1810009A15Rik – Uncharacterized protein C11orf98 homolog in Mus musculus

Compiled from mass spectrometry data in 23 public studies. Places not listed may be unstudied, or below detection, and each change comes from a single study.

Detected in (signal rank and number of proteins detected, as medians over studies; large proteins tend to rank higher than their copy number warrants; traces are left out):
  peritoneal exudate cells | rank 1100 of 4700 (1 study)
  Hepa 1-6 cells | rank 1100 of 4500 (1 study)
  embryo | rank 1800 of 5700 (1 study)
  bone marrow neutrophils | rank 1400 of 3400 (1 study)
  hepatoma cells | rank 2400 of 8600 (1 study)
  ML-1 cells | rank 2200 of 7000 (1 study)
  blood progenitor cells | rank 2600 of 8300 (1 study)
  head | rank 2300 of 5800 (1 study)
  NCU10K cells | rank 2000 of 3600 (1 study)
  induced regulatory T cells | rank 2100 of 3800 (1 study)
  peritoneal mast cells | rank 2300 of 4700 (1 study)
  gastruloids | rank 2500 of 5000 (1 study)
  Y1 cells | rank 2200 of 3400 (1 study)
  primary myoblasts | rank 2400 of 4100 (1 study)
  MIN6 cells | rank 3600 of 8300 (1 study)
  Th17 cells | rank 3400 of 6000 (1 study)
  bone marrow-derived macrophages | rank 3700 of 6100 (1 study)
  brain | rank 4400 of 7600 (1 study)
  adipose tissue | rank 4200 of 6500 (1 study)
  embryonic fibroblasts | rank 4700 of 7700 (1 study)
  gonadal white adipocytes | rank 5300 of 7600 (1 study)

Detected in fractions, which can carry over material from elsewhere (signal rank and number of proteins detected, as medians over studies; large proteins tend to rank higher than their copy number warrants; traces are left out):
  brain microvessels, microvascular fragments | rank 1100 of 9100 (1 study)
  early differentiated embryonic stem cells, chromatin | rank 1000 of 4200 (1 study)
  embryonic stem cells, chromatin | rank 930 of 3200 (1 study)

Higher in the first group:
  serum/LIF steady state vs 2iL ground state [mouse E14Tg2a embryonic stem cells]: 1.9-fold (n=3)
  2iL to serum/LIF for 1 day vs 2iL [mouse E14Tg2a embryonic stem cells]: 1.7-fold (n=3)
  2iL to serum/LIF for 3 days vs 2iL [mouse E14Tg2a embryonic stem cells]: 1.7-fold (n=3)
  NHWD870 (4 mg/kg, 3 weeks) vs untreated [testis of six-week-old male C57 mice]: 1.3-fold (n=3)

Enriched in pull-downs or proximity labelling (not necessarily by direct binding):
  KLF5 antibody pull-down vs IgG control [anti-KLF5 and control IgG immunoprecipitations from mouse E14 embryonic stem cells]: quantified only in ESC KLF5 (n=3)